Mus musculus Slc4a1ap Solute carrier family 4 (anion exchanger), member 1, adaptor protein

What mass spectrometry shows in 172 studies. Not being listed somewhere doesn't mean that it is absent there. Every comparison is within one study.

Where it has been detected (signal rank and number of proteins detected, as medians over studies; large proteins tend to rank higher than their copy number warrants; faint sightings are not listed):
- MH22a cells: rank 540 of 6300 (1 study)
- ML-1 cells: rank 1300 of 7000 (1 study)
- blood progenitor cells: rank 1600 of 8300 (1 study)
- spleen B cells: rank 1500 of 5900 (2 studies, 1300 to 1600)
- spleen T cells: rank 1100 of 3300 (1 study)
- NSC-34 cells: rank 1600 of 6300 (1 study)
- spermatogonia: rank 1400 of 4600 (1 study)
- activated B cells: rank 1900 of 7800 (2 studies, 1900 to 2000)
- kidney medullary cells: rank 1400 of 4200 (1 study)
- pluripotent stem cells: rank 1900 of 7000 (1 study)
- naive CD8+ T cells: rank 1600 of 4700 (2 studies, 1500 to 1700)
- Th17 cells: rank 1800 of 6000 (1 study)
- B cells: rank 1800 of 6000 (3 studies, 1500 to 1900)
- lymph node T cells: rank 2000 of 7000 (1 study)
- pancreatic cancer cells: rank 2100 of 7100 (1 study)
- mIMCD-3 cells: rank 1800 of 4700 (1 study)
- N9 microglia: rank 2100 of 6300 (1 study)
- CD8+ T cells: rank 2100 of 6600 (8 studies, middle half 1900 to 2400)
- CD4+ T cells: rank 2300 of 7100 (6 studies, 2000 to 3400)
- Th2 cells: rank 2300 of 7200 (2 studies, 1700 to 2900)
- CGR8 cells: rank 2200 of 6000 (1 study)
- anterior presomitic mesoderm: rank 2500 of 7500 (1 study)
- somites: rank 2500 of 7500 (1 study)
- Ba/F3 cells: rank 2100 of 5300 (2 studies, 2000 to 2300)
- posterior presomitic mesoderm: rank 2500 of 7400 (1 study)
- retinal progenitor cells: rank 2100 of 4700 (1 study)
- LM3 cells: rank 2300 of 5800 (1 study)
- embryonic stem cells: rank 2200 of 5000 (13 studies, middle half 2100 to 2400)
- preMegE bone marrow progenitors: rank 2000 of 4200 (1 study)
- marginal zone B cells: rank 2100 of 4900 (1 study)
- splenic marginal zone B cells: rank 2100 of 4900 (1 study)
- cytotoxic T cells: rank 2500 of 6600 (5 studies, 2000 to 2800)
- cancer-associated fibroblasts: rank 2300 of 5500 (1 study)
- hepatoma cells: rank 2900 of 8600 (1 study)
- preCFU-E bone marrow progenitors: rank 2100 of 4400 (1 study)
- embryonic fibroblasts: rank 2600 of 6700 (8 studies, middle half 1600 to 3100)
- testis: rank 2800 of 7200 (3 studies, 2200 to 2900)
- T cells: rank 2400 of 5100 (2 studies, 2100 to 2600)
- NIH-3T3 cells: rank 2400 of 5400 (2 studies, 2100 to 2700)
- embryo: rank 2600 of 5700 (1 study)
- blood myeloid cells: rank 2700 of 6000 (1 study)
- AML cells: rank 2600 of 5600 (1 study)
- Pfa1 cells: rank 2200 of 4100 (1 study)
- bone marrow inflammatory monocytes: rank 2900 of 6700 (1 study)
- immortalized bone marrow-derived macrophages: rank 2000 of 3200 (2 studies)
- LLC cells: rank 2600 of 5500 (1 study)
- C2C12 cells: rank 3000 of 7200 (1 study)
- microglia: rank 2800 of 6300 (3 studies, 2500 to 3400)
- bone marrow monocytes: rank 2300 of 4100 (1 study)
- cortical neurons: rank 3200 of 7700 (2 studies, 2300 to 4000)
- mast cells: rank 2900 of 6600 (1 study)
- gastruloids: rank 2600 of 5000 (1 study)
- fibroblasts: rank 2900 of 6400 (2 studies, 2500 to 3400)
- kidney tubules: rank 2700 of 5600 (1 study)
- head: rank 2800 of 5800 (1 study)
- B16 cells: rank 2800 of 5600 (1 study)
- lung fibroblasts: rank 3200 of 7100 (1 study)
- thymus: rank 3400 of 8000 (1 study)
- kidney: rank 3400 of 8100 (4 studies, 640 to 5700)
- intestinal crypts: rank 2400 of 4100 (1 study)
- glomerulus: rank 3100 of 6300 (1 study)
- lineage-negative bone marrow cells: rank 2500 of 4000 (1 study)
- cortical astrocytes: rank 3200 of 6500 (1 study)
- neural stem cells: rank 2300 of 3400 (1 study)
- pancreatic epithelial cells: rank 3000 of 5400 (1 study)
- peritoneal exudate cells: rank 2800 of 4700 (1 study)
- bone marrow-derived macrophages: rank 3200 of 6200 (4 studies, 2200 to 4300)
- hepatocytes: rank 3400 of 7100 (2 studies, 3000 to 3900)
- forearm bone: rank 3300 of 6400 (1 study)
- femur: rank 3300 of 6200 (1 study)
- embryonic cerebral cortex: rank 3300 of 6200 (2 studies, 2500 to 4100)
- IMG microglial cells: rank 3700 of 7700 (2 studies, 3200 to 4100)
- spinal cord neural stem cells: rank 3100 of 5400 (1 study)
- pelvis: rank 3300 of 6100 (1 study)
- liver: rank 3500 of 6400 (16 studies, middle half 2900 to 3700)
- bone marrow neutrophils: rank 2800 of 4200 (1 study)
- glomeruli: rank 4300 of 9700 (1 study)
- Hoxb8 progenitor cells: rank 3100 of 4800 (1 study)
- bEnd.3 cells: rank 3300 of 5600 (1 study)
- BV-2 cells: rank 3800 of 7100 (2 studies, 3700 to 3800)
- liver sinusoidal endothelial cells: rank 3600 of 6500 (1 study)
- spleen: rank 3900 of 7500 (5 studies, 1200 to 4500)
- neocortex: rank 3300 of 5100 (1 study)
- skin fibroblasts: rank 3400 of 5400 (1 study)
- pancreatic islets: rank 4100 of 7200 (2 studies)
- hippocampus: rank 4000 of 7000 (4 studies, 2500 to 4500)
- mini-oocytes: rank 3800 of 6000 (1 study)
- podocytes: rank 4200 of 7400 (1 study)
- cerebellum: rank 3900 of 6500 (2 studies, 3800 to 4100)
- cerebral cortex: rank 4100 of 7000 (1 study)
- preosteoclasts: rank 3700 of 5600 (1 study)
- neural progenitor cells: rank 4000 of 6300 (1 study)
- hematopoietic progenitor cells: rank 4200 of 6600 (1 study)
- peritoneal macrophages: rank 4300 of 6800 (1 study)
- kidney glomerulus: rank 4900 of 8800 (1 study)
- lung: rank 4200 of 6300 (5 studies, 3400 to 4700)
- pancreas: rank 4700 of 7900 (1 study)
- forebrain: rank 4600 of 7600 (1 study)
- hippocampal neurons: rank 4800 of 8000 (1 study)
- brain: rank 4800 of 7500 (4 studies, 3100 to 5900)
- gonadal white adipocytes: rank 4800 of 7600 (1 study)
- intestine: rank 5000 of 7800 (2 studies, 4400 to 5600)
- cultured microglia: rank 4900 of 7000 (1 study)
- thalamus: rank 5400 of 8800 (1 study)
- primary neurons: rank 5700 of 9200 (1 study)
- thoracic aorta: rank 5400 of 7900 (1 study)
- MIN6 cells: rank 5600 of 8300 (1 study)

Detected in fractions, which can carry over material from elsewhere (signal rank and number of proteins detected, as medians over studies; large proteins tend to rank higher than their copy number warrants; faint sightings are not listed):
- C2C12 cells, nucleus: rank 900 of 5800 (1 study)
- embryonic stem cells, chromatin: rank 950 of 3500 (3 studies, 820 to 1000)

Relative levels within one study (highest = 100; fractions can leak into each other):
- microglia 100, BV-2 cells 54, cultured microglia 21

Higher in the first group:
- postnatal day 15 vs day 10, in oocytes isolated from mouse ovaries: 1.6x (n=6)

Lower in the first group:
- anti-CD40 + IL-4 (40 h) vs naive, in B cells purified from lymph nodes of adult C57BL/6 mice: 1.6x (n=3)
- anti-IgM + IL-4 (40 h) vs naive, in B cells purified from lymph nodes of adult C57BL/6 mice: 1.7x (n=3)
- 4 weeks vs 1 week of age, in brain of C57BL/6J mice: 1.9x (n=9)
- CYLD-deficient vs wild-type, day 3 of reprogramming, in mouse embryonic fibroblasts and early iPSC colonies during reprogramming with Yamanaka factors: 1.9x (n=3)
- CYLD-deficient vs wild-type, day 4 of reprogramming, in mouse embryonic fibroblasts and early iPSC colonies during reprogramming with Yamanaka factors: 1.5x (n=3)
- day 4 neutrophils vs day 0 progenitors, control cells, in neutrophils differentiated from mouse Hoxb8 cells for 4 days vs mouse Hoxb8 cell-derived progenitors, before differentiation: 1.9x (n=3)
- postnatal day 5 vs day 2, in oocytes isolated from mouse ovaries: 2.8x (n=6)

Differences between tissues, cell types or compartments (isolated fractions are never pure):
- kidney vs liver, ZT4, in Mus musculus nuclear extract: 2.1x lower (n=3)

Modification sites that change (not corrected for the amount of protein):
- S258 phosphorylation (E9Q585): ruxolitinib and EPO vs EPO alone, wild-type JAK2, in mouse Ba/F3 pro-B cells expressing JAK2: 1.6x lower (n=4)
- S478 phosphorylation (E9Q1Q0): cisplatin (5 µM, 4 h) vs untreated, in mouse embryonic stem cells grown in SILAC medium: 2.2x higher (n=6)
- S478 phosphorylation (E9Q1Q0): etoposide (0.5 µM, 4 h) vs untreated, in mouse embryonic stem cells grown in SILAC medium: 14x higher (n=2)